**Tuft1 – Tuftelin 1, Rattus norvegicus**

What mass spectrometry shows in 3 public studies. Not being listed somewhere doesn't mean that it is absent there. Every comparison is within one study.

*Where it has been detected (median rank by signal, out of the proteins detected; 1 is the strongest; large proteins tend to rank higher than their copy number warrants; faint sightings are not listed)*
INS-1E cells  rank 3400 of 10000 (1 study)
cultured neuronal cells  rank 4300 of 6300 (1 study)

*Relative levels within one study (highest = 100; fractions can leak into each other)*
fractions of INS-1E cells: cytoplasm 100, whole 52, nucleus 17, membranes 6

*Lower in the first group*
rat INS-1E insulinoma cells; thapsigargin 200 nM (16 h) vs untreated: 2.4× (n=2)
rat INS-1E insulinoma cells; thapsigargin 200 nM (24 h) vs untreated: 2.5× (n=2)

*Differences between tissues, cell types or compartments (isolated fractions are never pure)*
Rattus norvegicus INS-1E cells; membrane fraction vs total lysate: 11× lower (n=3)
Rattus norvegicus INS-1E cells; nucleus vs total lysate: 3.1× lower (n=3)